rlmH (Ribosomal RNA large subunit methyltransferase H) in Staphylococcus aureus [Q2G252]

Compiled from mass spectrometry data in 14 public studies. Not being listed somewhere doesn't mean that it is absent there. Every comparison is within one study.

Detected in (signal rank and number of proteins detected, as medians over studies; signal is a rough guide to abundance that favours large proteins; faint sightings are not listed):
• cultured cells: rank 830 of 1500 (14 studies, middle half 710 to 870)

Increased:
• A549 cell infection environment vs TSB medium, in ciprofloxacin-resistant Staphylococcus aureus (strain NCTC 8325 background): 2.7-fold (n=3)
• A549 cell infection environment vs TSB medium, in ciprofloxacin-sensitive Staphylococcus aureus (strain NCTC 8325 background): 1.8-fold (n=3)
• 6 µM L15 (5 h) vs DMSO, in Staphylococcus aureus USA300 Lac (JE2) cells: 1.6-fold (n=4)
• 16 h vs 3 h of growth, in secreted proteins from Staphylococcus aureus USA300 LAC cultures grown in TSB: 1.6-fold (n=4)

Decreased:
• pooled human serum (2 h) vs RPMI 1640 medium (2 h), in Staphylococcus aureus strain BPH2819 cultured cells: 1.7-fold (n=6)